# Scavenger receptor class B member 2 (SCARB2), Canis lupus

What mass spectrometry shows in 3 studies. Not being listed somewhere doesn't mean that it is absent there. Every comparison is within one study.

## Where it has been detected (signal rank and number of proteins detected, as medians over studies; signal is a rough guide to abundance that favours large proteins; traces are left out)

- endothelial colony-forming cells  no. 1500 of 7200 (1 study)
- mammary tumor  no. 840 of 2000 (1 study)

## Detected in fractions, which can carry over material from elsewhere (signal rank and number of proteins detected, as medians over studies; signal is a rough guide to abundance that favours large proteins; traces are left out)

- dog uterine stromal cells, extracellular vesicles  no. 230 of 2200 (1 study)